Homo sapiens A8K9B9 – cDNA FLJ77391, highly similar to Homo sapiens EH-domain containing 4 (EHD4), mRNA

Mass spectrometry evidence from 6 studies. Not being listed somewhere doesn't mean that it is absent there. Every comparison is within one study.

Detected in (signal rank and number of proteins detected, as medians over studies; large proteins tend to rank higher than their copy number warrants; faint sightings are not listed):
  mitral valve	no. 410 of 780 (1 study)
  gingival fibroblasts (Homo sapiens with Human alphaherpesvirus 1)	no. 1100 of 5200 (1 study)
  hTERT-BJ-5ta fibroblasts	no. 850 of 2300 (1 study)
  neutrophils	no. 1500 of 2500 (1 study)
  coronary artery smooth muscle cells	no. 2100 of 3600 (2 studies, 2000 to 2300)

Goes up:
  HSV-1 infection 36 h vs 0 h [human gingival fibroblasts cultured in vitro]: 1.8-fold (n=3)
  HSV-1 infection 48 h vs 0 h [human gingival fibroblasts cultured in vitro]: 1.8-fold (n=3)
  HSV-1 infection 72 h vs 0 h [human gingival fibroblasts cultured in vitro]: 1.9-fold (n=3)